## Macaca fascicularis methylcrotonoyl-CoA carboxylase (MCCC2) [A0A2K5U7P9]

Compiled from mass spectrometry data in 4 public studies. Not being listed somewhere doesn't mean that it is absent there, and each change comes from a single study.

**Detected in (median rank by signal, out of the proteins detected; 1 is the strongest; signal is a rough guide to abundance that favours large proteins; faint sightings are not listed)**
* liver — #980 of 4300 (1 study)
* sperm — #740 of 1500 (1 study)
* spinal cord — #1500 of 5200 (1 study)
* cerebral cortex — #1800 of 5300 (1 study)

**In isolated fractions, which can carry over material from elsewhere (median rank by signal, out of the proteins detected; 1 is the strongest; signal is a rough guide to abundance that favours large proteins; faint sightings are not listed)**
* cerebral cortex, synaptosomes — #1400 of 7900 (1 study)